**Oryza sativa Dolichol-phosphate mannosyltransferase subunit 1 (LOC_Os03g60939)**

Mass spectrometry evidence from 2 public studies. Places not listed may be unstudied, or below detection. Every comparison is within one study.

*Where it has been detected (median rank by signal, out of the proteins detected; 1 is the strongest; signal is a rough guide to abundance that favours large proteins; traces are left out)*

• leaf (Oryza sativa with Magnaporthe oryzae); #1200 of 2300 (1 study)
• shoot; #2800 of 4300 (1 study)
• shoot (Oryza sativa with Rhizoctonia solani); #2800 of 4300 (1 study)